TG 10:0_18:2_18:2

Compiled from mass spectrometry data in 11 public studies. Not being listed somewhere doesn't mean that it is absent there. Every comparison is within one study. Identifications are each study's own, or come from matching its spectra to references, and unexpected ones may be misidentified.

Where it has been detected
- liver (Mus musculus)	2 studies
- blood plasma (Homo sapiens)	1 study
- adipose tissue (Mus musculus)	1 study
- blood plasma (Mus musculus)	1 study
- inguinal adipose tissue (Mus musculus)	1 study
- perigonadal adipose tissue (Mus musculus)	1 study
- liver tumor (Mus musculus)	1 study
- perigonadal white adipose tissue (Mus musculus)	1 study
- blood serum (Rattus norvegicus)	1 study
- lung (Rattus norvegicus)	1 study
- blood plasma (Rattus norvegicus)	1 study

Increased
- blood plasma of B16F10 melanoma-bearing C57BL/6 mice; low vs high oleic acid diet, both with vehicle: 12x (n=6)
- blood plasma of rats fed a high-fat diet vs blood plasma of rats fed a low-fat control diet; high-fat diet vs low-fat control diet, before meal: 2.1x (n=10)
- liver of chow-fed mice; hepatocyte-specific Fitm2 knockout vs floxed control: 1.9x (n=5)

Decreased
- serum of adult male and female Sprague-Dawley rats; repeated closed-head impacts vs sham, 4 h after: 3.4x (n=11)